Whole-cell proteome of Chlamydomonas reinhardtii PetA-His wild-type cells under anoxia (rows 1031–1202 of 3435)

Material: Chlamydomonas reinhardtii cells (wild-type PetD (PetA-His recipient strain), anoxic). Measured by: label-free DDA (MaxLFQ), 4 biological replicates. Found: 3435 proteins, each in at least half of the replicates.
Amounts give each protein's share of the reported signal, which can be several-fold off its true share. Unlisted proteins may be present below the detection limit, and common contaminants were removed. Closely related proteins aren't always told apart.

Rank	Gene	Protein	Share (%)	Found in
1031	CHLRE_12g517100v5	__unknown protein__	0.013	4/4
1032	CHLRE_13g565600v5	__unknown protein__ aka Cre13.g565600_4532.1	0.013	4/4
1033	CHLRE_05g232200v5	NDA3 Mitochondrial NADH dehydrogenase aka Cre05.g232200_4532.1 aka Cre05.g232200_4532.2	0.013	4/4
1034	CHLRE_03g204350v5	CLPR4 inactive subunit of chloroplast ClpP complex	0.013	4/4
1035	CHLRE_10g450450v5	FAP18 Flagellar Associated Protein 18 aka Cre10.g450450_4532.1	0.013	4/4
1036	CHLRE_02g143000v5	PLSB1 Glycerol-3-phosphate acyltransferase, chloroplast precursor aka GPAT1 aka Cre02.g143000_4532.1	0.013	4/4
1037	CHLRE_01g014350v5	PRX5 Peroxiredoxin, type II aka Cre01.g014350_4532.1	0.013	4/4
1038	CHLRE_14g625750v5	TIC22 22 kDa translocon at the inner membrane of chloroplasts	0.013	4/4
1039	CHLRE_03g145647v5	__unknown protein__	0.013	4/4
1040	CHLRE_03g156250v5	POC13 Proteome of centriole protein 13	0.013	4/4
1041	Cre09.g800985_4532.1	__unknown protein__	0.013	4/4
1042	Cre13.g585150.t1.2	EIF6 Eukaryotic translation initiation factor 6 aka Cre13.g585150_4532.1	0.013	4/4
1043	CHLRE_03g151750v5	SMP6A Small nuclear ribonucleoprotein, LSm6 (SmF-like) aka Cre03.g151750_4532.1	0.013	4/4
1044	CHLRE_13g589450v5	__unknown protein__	0.013	4/4
1045	CHLRE_15g638400v5	__unknown protein__	0.013	4/4
1046	CHLRE_17g707900v5	__unknown protein__ aka Cre17.g707900_4532.1	0.013	4/4
1047	CHLRE_07g331500v5	CLPR3 inactive subunit of chloroplast ClpP complex aka Cre07.g331500_4532.3	0.013	4/4
1048	CHLRE_12g507150v5	__unknown protein__ aka Cre12.g507150_4532.4 aka Cre12.g507150_4532.3	0.013	4/4
1049	CHLRE_06g262900v5	PFK1 Phosphofructokinase aka Cre06.g262900_4532.1	0.013	4/4
1050	CHLRE_01g047800v5	GRX6 Glutaredoxin 6, CGFS type, probably chloroplastic aka Cre01.g047800_4532.1	0.013	4/4
1051	Cre02.g080650.t1.2	HSP90B Heat shock protein 90B aka Cre02.g080650_4532.1 aka Cre02.g080650_4532.2 aka Cre02.g080650_4532.3	0.013	4/4
1052	CHLRE_08g380250v5	CP12 Small protein associating with GAPDH and PRK	0.013	4/4
1053	CHLRE_16g693600v5	FAP137 Hydroxyproline-rich Flagellar Associated Protein137 aka Cre16.g693600_4532.2 aka Cre16.g693600.t2.1	0.013	4/4
1054	CHLRE_02g116250v5	__unknown protein__	0.013	4/4
1055	CHLRE_02g094450v5	PHC38 Pherophorin-chlamydomonas homolog 38	0.013	4/4
1056	ERY2	Large ribosomal subunit protein uL22c	0.013	4/4
1057	CHLRE_12g538500v5	__unknown protein__ aka Cre12.g538500_4532.1	0.013	4/4
1058	CHLRE_03g183300v5	__unknown protein__	0.013	4/4
1059	CHLRE_03g202113v5	__unknown protein__ aka Cre03.g202113_4532.1	0.013	4/4
1060	CHLRE_13g576760v5	__unknown protein__	0.013	4/4
1061	CreCp.g802302_4532.1	pafII photosystem I assembly factor II	0.013	4/4
1062	CHLRE_06g274650v5	NUOAF4 Complex I intermediate-associated CIA30 protein, mitochondrial aka Cre06.g274650_4532.1	0.012	4/4
1063	CHLRE_04g221400v5	__unknown protein__ aka Cre04.g221400_4532.1	0.012	4/4
1064	CHLRE_16g693601v5	ISG2 Hydroxyproline-rich cell wall protein aka Cre16.g693601_4532.1	0.012	4/4
1065	CHLRE_06g251000v5	__unknown protein__ aka Cre06.g251000_4532.1	0.012	4/4
1066	CHLRE_07g323600v5	__unknown protein__ aka Cre07.g323600_4532.1	0.012	4/4
1067	CHLRE_08g368450v5	__unknown protein__ aka Cre08.g368450_4532.1 aka Cre08.g368450.t2.1 aka Cre08.g368450_4532.2	0.012	4/4
1068	CHLRE_12g534600v5	TOM20 Mitochondrial translocase of outer membrane, 20 kDa aka Cre12.g534600_4532.1	0.012	4/4
1069	CHLRE_16g684750v5	__unknown protein__	0.012	4/4
1070	CHLRE_14g623000v5	Phosphoglycolate phosphatase/2-deoxygucose-6-phosphate phosphatase	0.012	4/4
1071	CHLRE_07g335750v5	IFT88 Intraflagellar Transport Protein 88 aka Cre07.g335750_4532.1	0.012	4/4
1072	CHLRE_04g218100v5	FAP25 Flagellar Associated Protein 25	0.012	4/4
1073	CHLRE_10g458500v5	ASK1 Aspartate kinase aka Cre10.g458500_4532.1	0.012	4/4
1074	CHLRE_16g665364v5	__unknown protein__ aka GDAK1 aka Cre16.g665364_4532.1	0.012	4/4
1075	CHLRE_02g079550v5	DRP2 Dynamin-related GTPase, involved in circadian rhythms aka Cre02.g079550_4532.1	0.012	4/4
1076	CHLRE_02g077350v5	HDH1 Histidinol dehydrogenase	0.012	4/4
1077	CHLRE_03g190500v5	GLC2A Glucosidase IIa aka Cre03.g190500_4532.2 aka Cre03.g190500_4532.3	0.012	4/4
1078	CHLRE_16g670973v5	GST3 Glutathione S-transferase, similar to Prostaglandin-D Synthase aka GSTS3 aka Cre16.g670973_4532.1	0.012	4/4
1079	Cre09.g396300.t1.2	PPX1 Protoporphyrinogen oxidase aka Cre09.g396300_4532.1	0.012	4/4
1080	CHLRE_11g475850v5	ZNJ1 DnaJ-like Zinc-finger protein aka Cre11.g475850_4532.1	0.012	4/4
1081	CHLRE_16g683081v5	__unknown protein__	0.012	4/4
1082	CHLRE_16g661350v5	RBCMT1 ribulose-1,5 bisphosphate carboxylase oxygenase large subunit N-methyltransferase, putative aka Cre16.g661350_4532.1	0.012	4/4
1083	CHLRE_16g669550v5	METC1 Cystathionine beta-lyase	0.012	4/4
1084	CHLRE_03g207700v5	FPS1 Farnesyl pyrophosphate synthase	0.012	4/4
1085	CHLRE_01g004950v5	Conserved Protein with Putative intracellular protease/amidase domain aka Cre01.g004950_4532.1	0.012	4/4
1086	CHLRE_13g602450v5	__unknown protein__ aka Cre13.g602450_4532.1	0.012	4/4
1087	CHLRE_06g288700v5	GYD1 Glycolate dehydrogenase	0.012	4/4
1088	CHLRE_09g415800v5	__unknown protein__ aka Cre09.g415800_4532.1	0.012	4/4
1089	CHLRE_01g043650v5	DLU2 Outer Arm Dynein assembly aka ODA8 aka Cre01.g043650_4532.1	0.012	4/4
1090	CHLRE_15g636800v5	Glutathione S-transferase aka Cre15.g636800_4532.1	0.012	4/4
1091	CHLRE_02g108900v5	CAM6 Calmodulin-like protein aka Cre02.g108900_4532.1	0.012	4/4
1092	CHLRE_12g503300v5	__unknown protein__ aka Cre12.g503300_4532.1	0.012	4/4
1093	CHLRE_11g467755v5	Extended short-chain dehydrogenase	0.012	4/4
1094	CHLRE_17g718500v5	MMP1 Matrix metalloproteinase, gamete lytic enzyme (G-lysin)	0.012	4/4
1095	CHLRE_03g156750v5	CCT5 T-complex protein 1, epsilon subunit aka Cre03.g156750_4532.1	0.012	4/4
1096	CHLRE_05g240850v5	THIC Hydroxymethylpyrimidine phosphate synthase aka THIC1 aka Cre05.g240850_4532.1	0.012	4/4
1097	CHLRE_07g356600v5	__unknown protein__ aka Cre07.g356600_4532.1	0.012	4/4
1098	CHLRE_06g284700v5	AAT2 Alanine aminotransferase aka Cre06.g284700_4532.2	0.012	4/4
1099	CHLRE_04g214501v5	PNP1 Chloroplast polyribonucleotide phosphorylase	0.012	4/4
1100	CHLRE_01g026550v5	CCT7 T-complex protein 1, eta subunit aka Cre01.g026550_4532.1	0.012	4/4
1101	CHLRE_03g189450v5	__unknown protein__ aka Cre03.g189450_4532.1	0.012	4/4
1102	CHLRE_16g674250v5	SRS10 Serine/arginine-rich pre-mRNA splicing factor aka Cre16.g674250_4532.1	0.012	4/4
1103	CHLRE_05g246800v5	GUN4 Tetrapyrrole-binding protein, chloroplast precursor aka Cre05.g246800_4532.1	0.012	4/4
1104	CHLRE_01g056331v5	__unknown protein__	0.012	4/4
1105	CHLRE_17g712000v5	SRS11 Serine/arginine-rich pre-mRNA splicing factor aka Cre17.g712000_4532.1	0.012	4/4
1106	CHLRE_02g112150v5	__unknown protein__ aka Cre02.g112150_4532.1	0.012	4/4
1107	CHLRE_01g027550v5	__unknown protein__	0.012	4/4
1108	CHLRE_03g189950v5	HOP HSP70-HSP90 organizing protein aka HOP1 aka Cre03.g189950_4532.1	0.011	4/4
1109	CHLRE_03g144967v5	__unknown protein__ aka Cre03.g144967_4532.1	0.011	4/4
1110	CHLRE_03g176100v5	__unknown protein__ aka Cre03.g176100_4532.1	0.011	4/4
1111	CHLRE_02g100200v5	NUOP3 NADH:ubiquinone oxidoreductase 22 kDa subunit aka Cre02.g100200_4532.1	0.011	4/4
1112	CHLRE_16g679500v5	NUOB8 NADH:ubiquinone oxidoreductase 11 kDa subunit aka Cre16.g679500_4532.1	0.011	4/4
1113	CHLRE_10g443250v5	CCT3 T-complex protein 1, gamma subunit aka Cre10.g443250_4532.2	0.011	4/4
1114	CHLRE_08g385200v5	SMP3 Small nuclear ribonucleoprotein SmE aka Cre08.g385200_4532.1	0.011	4/4
1115	CHLRE_02g079700v5	PYR2 Aspartate carbamoyltransferase aka Cre02.g079700_4532.1	0.011	4/4
1116	CHLRE_02g114450v5	__unknown protein__ aka Cre02.g114450_4532.1	0.011	4/4
1117	CHLRE_11g467767v5	NUO13 NADH:ubiquinone oxidoreductase 18 kDa subunit aka Cre11.g467767_4532.2	0.011	4/4
1118	CHLRE_03g171100v5	__unknown protein__ aka Cre03.g171100_4532.1	0.011	4/4
1119	CHLRE_02g095077v5	__unknown protein__ aka Cre02.g095077_4532.1	0.011	4/4
1120	CHLRE_12g524400v5	__unknown protein__ aka Cre12.g524400_4532.1 aka Cre12.g524400_4532.2	0.011	4/4
1121	Cre09.g387171.t1.1	RHM1 nucleotide-rhamnose synthase/epimerase-reductase, dTDP-4-dehydrorhamnose reductase / dTDP-6-deoxy-L-mannose dehydrogenase aka Cre09.g387171.t2.1	0.011	4/4
1122	CHLRE_01g049000v5	CGL31 Conserved in the Green Lineage aka RAF2 aka Cre01.g049000_4532.1	0.011	4/4
1123	CHLRE_17g701700v5	FAB2 plastid acyl-ACP desaturase aka Cre17.g701700_4532.1 aka Cre17.g701700.t2.1	0.011	4/4
1124	CHLRE_08g378000v5	__unknown protein__ aka Cre08.g378000_4532.1	0.011	4/4
1125	CHLRE_16g663200v5	FAP295 Flagellar Associated Protein 295 aka Cre16.g663200_4532.7 aka Cre16.g663200_4532.2 aka Cre16.g663200_4532.3	0.011	4/4
1126	CHLRE_17g735950v5	__unknown protein__	0.011	4/4
1127	CHLRE_03g196900v5	__unknown protein__ aka Cre03.g196900_4532.1	0.011	4/4
1128	CHLRE_09g396800v5	Uncharacterized protein	0.011	4/4
1129	CHLRE_02g078100v5	EIF5B1 Eukaryotic initiation factor, eIF-5B aka Cre02.g078100_4532.1	0.011	4/4
1130	CHLRE_07g328150v5	PDI4 Protein disulfide isomerase aka Cre07.g328150_4532.1 aka Cre07.g328150.t2.1	0.011	4/4
1131	CHLRE_02g118500v5	COPB2 Beta' subunit of COP-I complex aka Cre02.g118500_4532.1	0.011	4/4
1132	CHLRE_06g308950v5	__unknown protein__ aka Cre06.g308950_4532.1	0.011	4/4
1133	CHLRE_17g722650v5	__unknown protein__ aka Cre17.g722650_4532.1	0.011	4/4
1134	CHLRE_05g246900v5	__unknown protein__	0.011	4/4
1135	Cre06.g304500.t1.2	ZYS4 Zygote-specific protein aka Cre06.g304500_4532.1	0.011	4/4
1136	CHLRE_11g479250v5	__unknown protein__ aka RANGAP1 aka Cre11.g479250_4532.1	0.011	4/4
1137	CHLRE_09g402300v5	ASA8 Mitochondrial F1F0 ATP synthase associated protein 8 aka Cre09.g402300_4532.1	0.011	4/4
1138	CHLRE_10g459400v5	__unknown protein__ aka Cre10.g459400_4532.1	0.011	4/4
1139	CHLRE_17g734516v5	RPN9 26S proteasome regulatory subunit aka Cre17.g734516_4532.1	0.011	4/4
1140	CHLRE_03g194350v5	__unknown protein__ aka Cre03.g194350_4532.1	0.011	4/4
1141	CHLRE_10g424400v5	PBB1 20S proteasome beta subunit B, type beta 2 aka Cre10.g424400_4532.1	0.011	4/4
1142	CHLRE_08g358540v5	__unknown protein__ aka Cre08.g358540_4532.1	0.011	4/4
1143	CHLRE_09g393954v5	FAP106 Flagellar Associated Protein 106 aka Cre09.g393954_4532.1	0.011	4/4
1144	CHLRE_14g632775v5	__unknown protein__ aka Cre14.g632775_4532.1	0.011	4/4
1145	CHLRE_16g691800v5	FLVB thylakoid flavodiiron protein aka FLVB1 aka Cre16.g691800_4532.1 aka Cre16.g691800_4532.2	0.011	4/4
1146	CHLRE_03g144707v5	__unknown protein__ aka Cre03.g144707_4532.1	0.011	4/4
1147	CHLRE_02g092400v5	__unknown protein__ aka Cre02.g092400_4532.1	0.011	4/4
1148	CHLRE_12g556250v5	Septin-like protein aka Cre12.g556250_4532.1	0.011	4/4
1149	CHLRE_09g405550v5	TIM21 Mitochondrial inner membrane translocase subunit aka Cre09.g405550_4532.1	0.011	4/4
1150	CHLRE_02g078507v5	__unknown protein__ aka Cre02.g078507_4532.1	0.011	4/4
1151	CHLRE_17g732250v5	__unknown protein__	0.011	4/4
1152	CHLRE_17g725350v5	GLC2B Glucosidase IIb aka Cre17.g725350_4532.1	0.011	4/4
1153	CHLRE_09g389430v5	__unknown protein__ aka TSF3 aka Cre09.g389430_4532.1	0.011	4/4
1154	CHLRE_02g092350v5	CYP51G1 Cytochrome P450, CYP51 superfamily aka Cre02.g092350_4532.1	0.011	4/4
1155	CHLRE_12g539100v5	HEL57 DEAD box RNA helicase aka Cre12.g539100_4532.1 aka Cre12.g539100_4532.2	0.011	4/4
1156	CHLRE_06g278125v5	__unknown protein__ aka Cre06.g278125_4532.1 aka Cre06.g278125_4532.2	0.011	4/4
1157	CHLRE_01g012350v5	__unknown protein__ aka Cre01.g012350_4532.1	0.011	4/4
1158	CHLRE_13g577850v5	FKB20 peptidyl-prolyl cis-trans isomerase, FKBP-type	0.011	4/4
1159	CHLRE_09g416750v5	CCT2 T-complex protein 1, beta subunit	0.011	4/4
1160	CHLRE_11g467531v5	__unknown protein__ aka Cre11.g467531_4532.1	0.011	4/4
1161	CHLRE_10g455300v5	SMP1 Small nuclear ribonucleoprotein SmD3 aka Cre10.g455300_4532.1	0.011	4/4
1162	CHLRE_01g007600v5	__unknown protein__ aka Cre01.g007600_4532.1 aka Cre01.g007600.t2.1	0.011	4/4
1163	CHLRE_02g107400v5	__unknown protein__	0.011	2/4
1164	CHLRE_16g670300v5	Nuclear pre-mRNA splicing factor and U1 snRNP Component	0.011	4/4
1165	CHLRE_06g278188v5	NUOB18 NADH:ubiquinone oxidoreductase 10 kDa subunit aka Cre06.g278188_4532.1	0.011	4/4
1166	CHLRE_03g161400v5	MAA7 Tryptophan synthase beta subunit aka Cre03.g161400_4532.1	0.011	4/4
1167	CHLRE_06g309717v5	__unknown protein__ aka Cre06.g309717_4532.1	0.011	4/4
1168	CHLRE_02g083600v5	__unknown protein__ aka Cre02.g083600_4532.1 aka Cre02.g083600.t1.2	0.011	4/4
1169	CHLRE_07g335400v5	__unknown protein__ aka Cre07.g335400_4532.1 aka Cre07.g335400_4532.2	0.011	4/4
1170	CHLRE_07g340450v5	PKHD1 Similar to Fibrocystin aka Cre07.g340450_4532.1 aka Cre07.g340450_4532.4	0.01	4/4
1171	CHLRE_04g216950v5	__unknown protein__ aka Cre04.g216950_4532.1	0.01	4/4
1172	CHLRE_13g578150v5	Regulator of ribonuclease activity	0.01	4/4
1173	CHLRE_12g508900v5	MAPK6 Mitogen-Activated Protein Kinase 6 aka Cre12.g508900_4532.2	0.01	4/4
1174	CHLRE_16g675958v5	__unknown protein__	0.01	4/4
1175	CHLRE_05g242350v5	Putative calcium-transporting ATPase, endoplasmic reticulum-type aka Cre05.g242350_4532.1	0.01	4/4
1176	CHLRE_10g454150v5	Putative serine or galactoside O-acetyltransferase	0.01	4/4
1177	CHLRE_13g570851v5	PSB34 PSII assembly protein	0.01	4/4
1178	CHLRE_02g094250v5	__unknown protein__ aka Cre02.g094250_4532.1 aka Cre02.g094250_4532.2	0.01	4/4
1179	CHLRE_16g668600v5	__unknown protein__ aka Cre16.g668600_4532.1	0.01	4/4
1180	CHLRE_09g392692v5	MAGOH Mago nashi component of the Exon Junction Complex aka MAGOH1 aka Cre09.g392692_4532.1	0.01	4/4
1181	CHLRE_01g047700v5	CYN40 Cyclophilin aka Cre01.g047700_4532.1 aka Cre01.g047700_4532.2	0.01	4/4
1182	CHLRE_17g721250v5	IFT38 Intraflagellar Transport Protein 38 aka Cre17.g721250_4532.1	0.01	4/4
1183	CHLRE_14g610501v5	Short-chain dehydrogenase/reductase aka RAA14 aka Cre14.g610501_4532.1	0.01	4/4
1184	CHLRE_03g167051v5	__unknown protein__ aka Cre03.g167051_4532.1	0.01	4/4
1185	CHLRE_12g558600v5	__unknown protein__	0.01	4/4
1186	CHLRE_02g118900v5	MYG1 MYG1/GAMM1-like protein	0.01	4/4
1187	CHLRE_05g241850v5	ACLA1 ATP citrate lyase, subunit A aka Cre05.g241850_4532.1 aka Cre05.g241850_4532.2	0.01	4/4
1188	CHLRE_12g560900v5	AOF7 Flavin-containing amine oxidase aka CPLD35 aka Cre12.g560900_4532.1 aka Cre12.g560900_4532.2	0.01	4/4
1189	CHLRE_12g511850v5	GSK3 Glycogen Synthase Kinase 3 aka Cre12.g511850_4532.6 aka Cre12.g511850_4532.4 aka Cre12.g511850_4532.5 aka Cre12.g511850_4532.2	0.01	4/4
1190	CHLRE_06g255100v5	__unknown protein__	0.01	4/4
1191	CHLRE_06g284550v5	__unknown protein__	0.01	4/4
1192	CHLRE_05g242000v5	CHLD Magnesium chelatase subunit D, chloroplast precursor aka CHLD1 aka Cre05.g242000_4532.1	0.01	4/4
1193	CHLRE_04g220200v5	__unknown protein__	0.01	4/4
1194	CHLRE_11g467769v5	__unknown protein__	0.01	4/4
1195	CHLRE_03g194517v5	__unknown protein__	0.01	4/4
1196	CHLRE_10g425950v5	__unknown protein__ aka Cre10.g425950_4532.1	0.01	4/4
1197	CHLRE_03g179860v5	tRNA-(m5C) methyltransferase aka Cre03.g179860_4532.1	0.01	4/4
1198	CHLRE_11g474800v5	OTA1 Ornithine transaminase aka Cre11.g474800_4532.1	0.01	4/4
1199	CHLRE_17g698450v5	__unknown protein__ aka Cre17.g698450_4532.1	0.01	4/4
1200	CHLRE_16g677500v5	APK1 Adenosine 5'-phosphosulfate kinase	0.01	4/4
1201	CHLRE_03g168700v5	Phosphoglycolate phosphatase/4-nitrophenylphosphatase	0.01	4/4
1202	CHLRE_09g393350v5	__unknown protein__ aka Cre09.g393350_4532.1	0.0099	4/4